Title: Proteins of the thoracic aorta in 10-month-old male SAMR1 mice [1-397 of 3580]

Thoracic aortas were taken from 10-month-old male SAMR1 mice, the normally ageing control strain for the senescence-accelerated SAMP8 line. The aortas were rinsed, ground under liquid nitrogen and lysed in SDS buffer. Their proteins were measured by label-free data-independent mass spectrometry.

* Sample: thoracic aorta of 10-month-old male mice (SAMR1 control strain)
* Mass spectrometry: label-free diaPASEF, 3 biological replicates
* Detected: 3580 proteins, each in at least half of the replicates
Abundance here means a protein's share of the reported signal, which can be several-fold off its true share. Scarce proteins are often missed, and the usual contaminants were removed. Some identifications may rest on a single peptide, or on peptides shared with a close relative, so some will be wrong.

Hbb-b1 (Hemoglobin subunit beta-1): 13%; Hba (Hemoglobin subunit alpha): 7.1%; Acta2 (Actin, aortic smooth muscle): 4.6%; Hbb-b2 (Hemoglobin subunit beta-2): 3.9%; Alb (Albumin): 2.8%; Atp5po (ATP synthase peripheral stalk subunit OSCP, mitochondrial): 1.7%; Actb/Actg1 (Actin, cytoplasmic 1): 1.7%; Tagln (Transgelin): 1.4%; Flna (Filamin-A): 1.2%; Vim (Vimentin): 1.2%; Apoa2 (Apolipoprotein A-II): 0.96%; Tpm2 (Tropomyosin beta chain): 0.91%; Lum (Lumican): 0.83%; Tpm1 (Tropomyosin alpha-1 chain): 0.78%; Myl6 (Myosin light polypeptide 6): 0.77%; H2bc7/H2bc14/H2bc3/… (Histone H2B type 1-F/J/L): 0.77%; Col1a2 (Collagen alpha-2(I) chain): 0.73%; Myh11 (Myosin-11): 0.72%; Tpm3 (Tropomyosin alpha-3 chain): 0.71%; Cnn1 (Calponin-1): 0.59%; Ubb/Ubc/Rps27a/… (Polyubiquitin-B): 0.57%; Col1a1 (Collagen alpha-1(I) chain): 0.57%; Myl12b (Myosin regulatory light chain 12B): 0.56%; Ppia (Peptidyl-prolyl cis-trans isomerase A): 0.54%; Dcn (Decorin): 0.54%; Serpina1a (Alpha-1-antitrypsin 1-1): 0.54%.
Apoa1 (Apolipoprotein A-I): 0.53%; Tf (Serotransferrin): 0.53%; Myl9 (Myosin regulatory light polypeptide 9): 0.52%; Fbln5 (Fibulin-5): 0.52%; Bgn (Biglycan): 0.52%; Tagln2 (Transgelin-2): 0.51%; Actbl2 (Beta-actin-like protein 2): 0.49%; Dstn (Destrin): 0.48%; Serpina3k (Serine protease inhibitor A3K): 0.44%; Gapdh (Glyceraldehyde-3-phosphate dehydrogenase): 0.43%; Prdx2 (Peroxiredoxin-2): 0.42%; Vcl (Vinculin): 0.4%; Ca2 (Carbonic anhydrase 2): 0.35%; Irag2 (Inositol 1,4,5-triphosphate receptor associated 2): 0.35%; Fga (Fibrinogen alpha chain): 0.34%; Csrp1 (Cysteine and glycine-rich protein 1): 0.33%; Aco2 (Aconitate hydratase, mitochondrial): 0.33%; H2ac20/Hist2h2aa1 (Histone H2A type 2-C): 0.33%; Col6a2 (Collagen alpha-2(VI) chain): 0.32%; H1-4 (Histone H1.4): 0.32%; Pzp (Pregnancy zone protein): 0.32%; Mdh2 (Malate dehydrogenase, mitochondrial): 0.31%; Atp5f1b (ATP synthase F(1) complex catalytic subunit beta, mitochondrial): 0.31%; H4c1 (Histone H4): 0.3%; Ogn (Mimecan): 0.3%; Fgg (Fibrinogen gamma chain): 0.29%.
Mfge8 (Lactadherin): 0.29%; Eef1a1 (Elongation factor 1-alpha 1): 0.28%; Col6a1 (Collagen alpha-1(VI) chain): 0.27%; Fgb (Fibrinogen beta chain): 0.27%; H1-1 (Histone H1.1): 0.27%; Fhl1 (Four and a half LIM domains protein 1): 0.26%; Tubb4b (Tubulin beta-4B chain): 0.26%; Pfn1 (Profilin-1): 0.25%; Col18a1 (Collagen alpha-1(XVIII) chain): 0.25%; Slc4a1 (Band 3 anion transport protein): 0.25%; Calm1/Calm2/Calm3 (Calmodulin-1): 0.25%; Lmna (Prelamin-A/C): 0.25%; Hspg2 (Basement membrane-specific heparan sulfate proteoglycan core protein): 0.24%; Etfb (Electron transfer flavoprotein subunit beta): 0.24%; Ca1 (Carbonic anhydrase 1): 0.23%; Acaa2 (3-ketoacyl-CoA thiolase, mitochondrial): 0.23%; Atp5f1a (ATP synthase F(1) complex subunit alpha, mitochondrial): 0.22%; Anxa5 (Annexin A5): 0.22%; Hspb1 (Heat shock protein beta-1): 0.21%; Flnc (Filamin-C): 0.21%; Myl4 (Myosin light chain 4): 0.21%; S100a6 (Protein S100-A6): 0.21%; Aldoa (Fructose-bisphosphate aldolase A): 0.2%; Hsp90ab1 (Heat shock protein HSP 90-beta): 0.2%; Hspa1l (Heat shock 70 kDa protein 1-like): 0.2%; Pkm (Pyruvate kinase PKM): 0.19%.
Cs (Citrate synthase, mitochondrial): 0.18%; Ddx39a (ATP-dependent RNA helicase DDX39A): 0.18%; Tuba1b (Tubulin alpha-1B chain): 0.18%; Myh4 (Myosin-4): 0.18%; Tlr4 (Toll-like receptor 4): 0.18%; Fabp4 (Fatty acid-binding protein, adipocyte): 0.17%; Txn (Thioredoxin): 0.17%; H1-3 (Histone H1.3): 0.17%; Hspa8 (Heat shock cognate 71 kDa protein): 0.17%; Pgp (Glycerol-3-phosphate phosphatase): 0.16%; Ighg1 (Ig gamma-1 chain C region secreted form): 0.16%; Itgb1 (Integrin beta-1): 0.16%; Mdh1 (Malate dehydrogenase, cytoplasmic): 0.16%; Rdx (Radixin): 0.16%; Fn1 (Fibronectin): 0.16%; Hadhb (Trifunctional enzyme subunit beta, mitochondrial): 0.16%; Ywhaz (14-3-3 protein zeta/delta): 0.15%; Mtco2 (Cytochrome c oxidase subunit 2): 0.15%; Prdx1 (Peroxiredoxin-1): 0.15%; Hook2 (Protein Hook homolog 2): 0.15%; Actn1 (Alpha-actinin-1): 0.15%; S100a10 (Protein S100-A10): 0.15%; Hpx (Hemopexin): 0.15%; H1-5 (Histone H1.5): 0.15%; Myh10 (Myosin-10): 0.15%; Ces1d (Carboxylesterase 1D): 0.14%.
Acadm (Medium-chain specific acyl-CoA dehydrogenase, mitochondrial): 0.14%; Sod1 (Superoxide dismutase [Cu-Zn]): 0.14%; Mug1 (Murinoglobulin-1): 0.14%; Itga8 (Integrin alpha-8): 0.14%; Dync2i1 (Cytoplasmic dynein 2 intermediate chain 1): 0.14%; Cox4i1 (Cytochrome c oxidase subunit 4 isoform 1, mitochondrial): 0.13%; Pacsin2 (Protein kinase C and casein kinase substrate in neurons protein 2): 0.13%; Tubb2a (Tubulin beta-2A chain): 0.13%; Wdr1 (WD repeat-containing protein 1): 0.13%; Aldh2 (Aldehyde dehydrogenase, mitochondrial): 0.13%; Aoc3 (Amine oxidase [copper-containing] 3): 0.12%; Pdlim1 (PDZ and LIM domain protein 1): 0.12%; Dpt (Dermatopontin): 0.12%; Cavin1 (Caveolae-associated protein 1): 0.12%; Apoa4 (Apolipoprotein A-IV): 0.12%; Serpina1e (Alpha-1-antitrypsin 1-5): 0.12%; Ttr (Transthyretin): 0.12%; Spta1 (Spectrin alpha chain, erythrocytic 1): 0.11%; H3-5/H3c1/H3c2/… (Histone H3.3C): 0.11%; Smtn (Smoothelin): 0.11%; Anxa6 (Annexin A6): 0.11%; C3 (Complement C3): 0.11%; Csrp2 (Cysteine and glycine-rich protein 2): 0.11%; Anxa2 (Annexin A2): 0.11%; Ywhab (14-3-3 protein beta/alpha): 0.11%; Eno1 (Alpha-enolase): 0.11%.
Actn2 (Alpha-actinin-2): 0.1%; Etfa (Electron transfer flavoprotein subunit alpha, mitochondrial): 0.1%; Fbn1 (Fibrillin-1): 0.1%; Pdlim7 (PDZ and LIM domain protein 7): 0.096%; Gpd1 (Glycerol-3-phosphate dehydrogenase [NAD(+)], cytoplasmic): 0.095%; Mylk (Myosin light chain kinase, smooth muscle): 0.094%; Acadl (Long-chain specific acyl-CoA dehydrogenase, mitochondrial): 0.093%; Tln1 (Talin-1): 0.092%; Cox5b (Cytochrome c oxidase subunit 5B, mitochondrial): 0.092%; Tgm2 (Protein-glutamine gamma-glutamyltransferase 2): 0.092%; Ehd2 (EH domain-containing protein 2): 0.09%; Prelp (Prolargin): 0.089%; Slmap (Sarcolemmal membrane-associated protein): 0.088%; Arhgdia (Rho GDP-dissociation inhibitor 1): 0.088%; Atp2a1 (Sarcoplasmic/endoplasmic reticulum calcium ATPase 1): 0.088%; Gsn (Gelsolin): 0.087%; Gstm1 (Glutathione S-transferase Mu 1): 0.086%; Ckb (Creatine kinase B-type): 0.086%; Sod3 (Extracellular superoxide dismutase [Cu-Zn]): 0.086%; Cnn3 (Calponin-3): 0.085%; Col4a2 (Collagen alpha-2(IV) chain): 0.084%; Hadha (Trifunctional enzyme subunit alpha, mitochondrial): 0.083%; Ca3 (Carbonic anhydrase 3): 0.083%; Lpp (Lipoma-preferred partner homolog): 0.083%; Cct3 (T-complex protein 1 subunit gamma): 0.083%; Msn (Moesin): 0.082%.
Aspn (Asporin): 0.082%; Glo1 (Lactoylglutathione lyase): 0.081%; Pgm5 (Phosphoglucomutase-like protein 5): 0.08%; Flnb (Filamin-B): 0.08%; Hnrnpa2b1 (Heterogeneous nuclear ribonucleoproteins A2/B1): 0.08%; Hsp90b1 (Endoplasmin): 0.079%; Lamb2 (Laminin subunit beta-2): 0.079%; Blvrb (Flavin reductase (NADPH)): 0.079%; Bcam (Basal cell adhesion molecule): 0.078%; Ilk (Scaffold protein ILK): 0.077%; Acat1 (Acetyl-CoA acetyltransferase, mitochondrial): 0.077%; Zyx (Zyxin): 0.076%; Serpina1b (Alpha-1-antitrypsin 1-2): 0.075%; Gnb2 (Guanine nucleotide-binding protein G(I)/G(S)/G(T) subunit beta-2): 0.075%; Ldha (L-lactate dehydrogenase A chain): 0.074%; Mfap4 (Microfibril-associated glycoprotein 4): 0.074%; Cav1 (Caveolin-1): 0.074%; Decr1 (2,4-dienoyl-CoA reductase [(3E)-enoyl-CoA-producing], mitochondrial): 0.073%; Fbxo41 (F-box only protein 41): 0.072%; Apoe (Apolipoprotein E): 0.071%; Eef2 (Elongation factor 2): 0.07%; Gstp1 (Glutathione S-transferase P 1): 0.069%; Ckm (Creatine kinase M-type): 0.069%; P4hb (Protein disulfide-isomerase): 0.069%; Vtn (Vitronectin): 0.069%; Pls3 (Plastin-3): 0.068%.
Pdia3 (Protein disulfide-isomerase A3): 0.068%; Slc25a5 (ADP/ATP translocase 2): 0.068%; Hbb-bh1 (Hemoglobin subunit beta-H1): 0.067%; Postn (Periostin): 0.066%; Ogdh (2-oxoglutarate dehydrogenase complex component E1): 0.066%; Uqcrc1 (Cytochrome b-c1 complex subunit 1, mitochondrial): 0.065%; Ptgis (Prostacyclin synthase): 0.065%; Tagln3 (Transgelin-3): 0.065%; Gfap (Glial fibrillary acidic protein): 0.065%; Anxa1 (Annexin A1): 0.064%; Lgals1 (Galectin-1): 0.063%; Dpysl3 (Dihydropyrimidinase-related protein 3): 0.062%; Dpysl2 (Dihydropyrimidinase-related protein 2): 0.062%; Acadvl (Very long-chain specific acyl-CoA dehydrogenase, mitochondrial): 0.062%; Ftl1 (Ferritin light chain 1): 0.062%; Clu (Clusterin): 0.061%; H1-0 (Histone H1.0): 0.061%; S100a11 (Protein S100-A11): 0.061%; Prdx5 (Peroxiredoxin-5, mitochondrial): 0.06%; Calr (Calreticulin): 0.059%; Hspa5 (Endoplasmic reticulum chaperone BiP): 0.059%; Ppib (Peptidyl-prolyl cis-trans isomerase B): 0.059%; Hsdl2 (Hydroxysteroid dehydrogenase-like protein 2): 0.058%; Park7 (Parkinson disease protein 7 homolog): 0.058%; Tubb5 (Tubulin beta-5 chain): 0.058%; Nup85 (Nuclear pore complex protein Nup85): 0.058%.
Cfl1 (Cofilin-1): 0.058%; Pdhb (Pyruvate dehydrogenase E1 component subunit beta, mitochondrial): 0.057%; Myl11 (Myosin regulatory light chain 11): 0.056%; Plekhd1 (Pleckstrin homology domain-containing family D member 1): 0.056%; Cd99 (CD99 antigen): 0.055%; Taf6l (TAF6-like RNA polymerase II p300/CBP-associated factor-associated factor 65 kDa subunit 6L): 0.055%; Tbl2 (Transducin beta-like protein 2): 0.055%; Vcan (Versican core protein): 0.055%; Gpd2 (Glycerol-3-phosphate dehydrogenase, mitochondrial): 0.055%; Prdx6 (Peroxiredoxin-6): 0.055%; Myo1d (Unconventional myosin-Id): 0.054%; Myl6b (Myosin light chain 6B): 0.054%; Myo1c (Unconventional myosin-Ic): 0.053%; Cox5a (Cytochrome c oxidase subunit 5A, mitochondrial): 0.053%; Rap1b (Ras-related protein Rap-1b): 0.053%; Htra1 (Serine protease HTRA1): 0.052%; Hras (GTPase HRas): 0.052%; Hspa9 (Stress-70 protein, mitochondrial): 0.052%; Ighg/Ighg2a (Ig gamma-2A chain C region, A allele): 0.052%; Prdx3 (Thioredoxin-dependent peroxide reductase, mitochondrial): 0.051%; Igkc (Immunoglobulin kappa constant): 0.051%; Tns1 (Tensin-1): 0.051%; Pgk1 (Phosphoglycerate kinase 1): 0.051%; Rsu1 (Ras suppressor protein 1): 0.05%; Rhoa (Transforming protein RhoA): 0.05%; Tpi1 (Triosephosphate isomerase): 0.05%.
Cpt1b (Carnitine O-palmitoyltransferase 1, muscle isoform): 0.05%; Ndufa4 (Cytochrome c oxidase subunit NDUFA4): 0.05%; Ndufa13 (NADH dehydrogenase [ubiquinone] 1 alpha subcomplex subunit 13): 0.05%; Sdhb (Succinate dehydrogenase [ubiquinone] iron-sulfur subunit, mitochondrial): 0.05%; Serpinc1 (Antithrombin-III): 0.049%; Anxa3 (Annexin A3): 0.049%; Lmnb1 (Lamin-B1): 0.048%; Hspd1 (60 kDa heat shock protein, mitochondrial): 0.048%; Loxl1 (Lysyl oxidase homolog 1): 0.048%; Dbi (Acyl-CoA-binding protein): 0.048%; Myh8 (Myosin-8): 0.047%; Vcp (Transitional endoplasmic reticulum ATPase): 0.047%; Actn4 (Alpha-actinin-4): 0.047%; Rab11b (Ras-related protein Rab-11B): 0.047%; Pebp1 (Phosphatidylethanolamine-binding protein 1): 0.047%; Myh9 (Myosin-9): 0.045%; Cdh13 (Cadherin-13): 0.045%; Fh (Fumarate hydratase, mitochondrial): 0.045%; Tpm4 (Tropomyosin alpha-4 chain): 0.045%; Cat (Catalase): 0.044%; Serpina3n (Serine protease inhibitor A3N): 0.044%; Acads (Short-chain specific acyl-CoA dehydrogenase, mitochondrial): 0.044%; Ndufs1 (NADH-ubiquinone oxidoreductase 75 kDa subunit, mitochondrial): 0.044%; Idh3a (Isocitrate dehydrogenase [NAD] subunit alpha, mitochondrial): 0.044%; Ltbp4 (Latent-transforming growth factor beta-binding protein 4): 0.044%; Plg (Plasminogen): 0.044%.
Dlat (Dihydrolipoyllysine-residue acetyltransferase component of pyruvate dehydrogenase complex, mitochondrial): 0.044%; Pgam1 (Phosphoglycerate mutase 1): 0.044%; Dpysl4 (Dihydropyrimidinase-related protein 4): 0.044%; Rab8a (Ras-related protein Rab-8A): 0.043%; Ganab (Neutral alpha-glucosidase AB): 0.043%; Plec (Plectin): 0.043%; Fmo2 (Dimethylaniline monooxygenase [N-oxide-forming] 2): 0.043%; Col15a1 (Collagen alpha-1(XV) chain): 0.043%; Glud1 (Glutamate dehydrogenase 1, mitochondrial): 0.043%; Gstm2 (Glutathione S-transferase Mu 2): 0.043%; Hsp90aa1 (Heat shock protein HSP 90-alpha): 0.043%; Dnttip2 (Deoxynucleotidyltransferase terminal-interacting protein 2): 0.043%; Ywhag (14-3-3 protein gamma): 0.042%; Nme2 (Nucleoside diphosphate kinase B): 0.042%; Arpc4 (Actin-related protein 2/3 complex subunit 4): 0.042%; Gpx3 (Glutathione peroxidase 3): 0.042%; Pdha1 (Pyruvate dehydrogenase E1 component subunit alpha, somatic form, mitochondrial): 0.042%; Plin1 (Perilipin-1): 0.042%; Hapln1 (Hyaluronan and proteoglycan link protein 1): 0.041%; Hspe1 (10 kDa heat shock protein, mitochondrial): 0.041%; Adipoq (Adiponectin): 0.041%; Serpinh1 (Serpin H1): 0.041%; Plin4 (Perilipin-4): 0.041%; Sptan1 (Spectrin alpha chain, non-erythrocytic 1): 0.041%; Fasn (Fatty acid synthase): 0.04%; Rras (Ras-related protein R-Ras): 0.04%.
Lamc1 (Laminin subunit gamma-1): 0.04%; Sucla2 (Succinate--CoA ligase [ADP-forming] subunit beta, mitochondrial): 0.04%; Atp5f1d (ATP synthase F(1) complex subunit delta, mitochondrial): 0.04%; Idh2 (Isocitrate dehydrogenase [NADP], mitochondrial): 0.04%; Kng1 (Kininogen-1): 0.04%; Rplp2 (Large ribosomal subunit protein P2): 0.039%; Sgcd (Delta-sarcoglycan): 0.039%; Ldhb (L-lactate dehydrogenase B chain): 0.039%; Cyc1 (Cytochrome c1, heme protein, mitochondrial): 0.039%; Rbp1 (Retinol-binding protein 1): 0.038%; Ift172 (Intraflagellar transport protein 172 homolog): 0.038%; Ywhae (14-3-3 protein epsilon): 0.038%; Bpgm (Bisphosphoglycerate mutase): 0.037%; Cct8 (T-complex protein 1 subunit theta): 0.037%; Serpine2 (Glia-derived nexin): 0.037%; Fkbp1a (Peptidyl-prolyl cis-trans isomerase FKBP1A): 0.037%; Cacna2d1 (Voltage-dependent calcium channel subunit alpha-2/delta-1): 0.037%; Eln (Elastin): 0.037%; Ehd4 (EH domain-containing protein 4): 0.036%; Aldh6a1 (Methylmalonate-semialdehyde/malonate-semialdehyde dehydrogenase [acylating], mitochondrial): 0.036%; Arpc2 (Actin-related protein 2/3 complex subunit 2): 0.036%; Actr3 (Actin-related protein 3): 0.036%; Rap1a (Ras-related protein Rap-1A): 0.035%; Epb41 (Protein 4.1): 0.035%; Tgfbi (Transforming growth factor-beta-induced protein ig-h3): 0.035%; Fermt2 (Fermitin family homolog 2): 0.035%.
Crmp1 (Dihydropyrimidinase-related protein 1): 0.034%; Arhgef17 (Rho guanine nucleotide exchange factor 17): 0.034%; Coro1c (Coronin-1C): 0.034%; Gc (Vitamin D-binding protein): 0.034%; Gdi2 (Rab GDP dissociation inhibitor beta): 0.034%; Gpi (Glucose-6-phosphate isomerase): 0.034%; Ptms (Parathymosin): 0.034%; Cyb5r3 (NADH-cytochrome b5 reductase 3): 0.034%; Crip1 (Cysteine-rich protein 1): 0.034%; Ces1c (Carboxylesterase 1C): 0.034%; Aebp1 (Adipocyte enhancer-binding protein 1): 0.034%; Eci1 (Enoyl-CoA delta isomerase 1, mitochondrial): 0.033%; Selenbp1 (Methanethiol oxidase): 0.033%; Lasp1 (LIM and SH3 domain protein 1): 0.033%; Actr2 (Actin-related protein 2): 0.032%; Eif4a1 (Eukaryotic initiation factor 4A-I): 0.032%; Serpinb6 (Serpin B6): 0.032%; Slc25a4 (ADP/ATP translocase 1): 0.032%; Mif (Macrophage migration inhibitory factor): 0.032%; Capza2 (F-actin-capping protein subunit alpha-2): 0.032%; Cbr2 (Carbonyl reductase [NADPH] 2): 0.032%; Ank1 (Ankyrin-1): 0.032%; Cltc (Clathrin heavy chain 1): 0.032%; Phb1 (Prohibitin 1): 0.032%; Entpd2 (Ectonucleoside triphosphate diphosphohydrolase 2): 0.031%; Cap1 (Adenylyl cyclase-associated protein 1): 0.031%.
Ube2v1 (Ubiquitin-conjugating enzyme E2 variant 1): 0.031%; Echs1 (Enoyl-CoA hydratase, mitochondrial): 0.031%; Dld (Dihydrolipoyl dehydrogenase, mitochondrial): 0.031%; Acsl1 (Long-chain-fatty-acid--CoA ligase 1): 0.031%; Capzb (F-actin-capping protein subunit beta): 0.031%; Lmod1 (Leiomodin-1): 0.031%; Ighg2b (Immunoglobulin heavy constant gamma 2B): 0.031%; Tufm (Elongation factor Tu, mitochondrial): 0.031%; Acp1 (Low molecular weight phosphotyrosine protein phosphatase): 0.03%; Banf1 (Barrier-to-autointegration factor): 0.03%; Vdac2 (Non-selective voltage-gated ion channel VDAC2): 0.03%; Suclg1 (Succinate--CoA ligase [ADP/GDP-forming] subunit alpha, mitochondrial): 0.03%; Cp (Ceruloplasmin): 0.03%; Tkt (Transketolase): 0.03%; Mfap5 (Microfibrillar-associated protein 5): 0.03%; Tgfb1i1 (Transforming growth factor beta-1-induced transcript 1 protein): 0.03%; Rpl7 (Large ribosomal subunit protein uL30): 0.03%; Acan (Aggrecan core protein): 0.029%; Psma7 (Proteasome subunit alpha type-7): 0.029%; Stoml3 (Stomatin-like protein 3): 0.029%; Uqcrfs1 (Cytochrome b-c1 complex subunit Rieske, mitochondrial): 0.029%; Ucp1 (Mitochondrial brown fat uncoupling protein 1): 0.029%; Thbs1 (Thrombospondin-1): 0.028%; Impa1 (Inositol monophosphatase 1): 0.028%; Pygm (Glycogen phosphorylase, muscle form): 0.028%; Hspa2 (Heat shock-related 70 kDa protein 2): 0.028%.
Etfdh (Electron transfer flavoprotein-ubiquinone oxidoreductase, mitochondrial): 0.028%; Sptb (Spectrin beta chain, erythrocytic): 0.028%; Tinagl1 (Tubulointerstitial nephritis antigen-like): 0.028%; Aldh1a7 (Aldehyde dehydrogenase, cytosolic 1): 0.027%; Lmcd1 (LIM and cysteine-rich domains protein 1): 0.027%; Uchl1 (Ubiquitin carboxyl-terminal hydrolase isozyme L1): 0.027%; Stip1 (Stress-induced-phosphoprotein 1): 0.027%; Ndufs3 (NADH dehydrogenase [ubiquinone] iron-sulfur protein 3, mitochondrial): 0.027%; Parva (Alpha-parvin): 0.027%; Ganc (Neutral alpha-glucosidase C): 0.027%; Uqcrc2 (Cytochrome b-c1 complex subunit 2, mitochondrial): 0.027%; Plp2 (Proteolipid protein 2): 0.027%; Gss (Glutathione synthetase): 0.026%; Atp5pd (ATP synthase peripheral stalk subunit d, mitochondrial): 0.026%; Psma4 (Proteasome subunit alpha type-4): 0.026%; Ak3 (GTP:AMP phosphotransferase AK3, mitochondrial): 0.026%; Atp1a1 (Sodium/potassium-transporting ATPase subunit alpha-1): 0.026%; Hnrnpu (Heterogeneous nuclear ribonucleoprotein U): 0.026%; Atp2a2 (Sarcoplasmic/endoplasmic reticulum calcium ATPase 2): 0.026%; Ighm (Immunoglobulin heavy constant mu): 0.026%; Hspa1b/Hspa1a (Heat shock 70 kDa protein 1B): 0.026%; Vdac1 (Non-selective voltage-gated ion channel VDAC1): 0.025%; Pakap (PALM2-AKAP2 fusion protein): 0.025%; Apoc1 (Apolipoprotein C-I): 0.025%; Cyb5a (Cytochrome b5): 0.025%; Hint1 (Adenosine 5'-monophosphoramidase HINT1): 0.025%.
Ddt (D-dopachrome decarboxylase): 0.025%; Crygd/Cryga/Cryge/… (Gamma-crystallin D): 0.025%; Ints1 (Integrator complex subunit 1): 0.024%; Anxa4 (Annexin A4): 0.024%; Dlst (Dihydrolipoyllysine-residue succinyltransferase component of 2-oxoglutarate dehydrogenase complex, mitochondrial): 0.024%; Gda (Guanine deaminase): 0.024%; Cspg4 (Chondroitin sulfate proteoglycan 4): 0.024%.

The list is led by hemoglobin chains and aortic smooth muscle actin. Albumin and apolipoproteins A-I and A-II are also prominent and, like hemoglobin, come from blood left in the vessel. Alongside these are the contractile machinery of vascular smooth muscle (aortic smooth muscle actin, myosin-11, calponin-1, transgelin, tropomyosins) and the vessel-wall matrix (lumican, decorin, biglycan, type I collagen, and fibulin-5, which is involved in elastic fibres).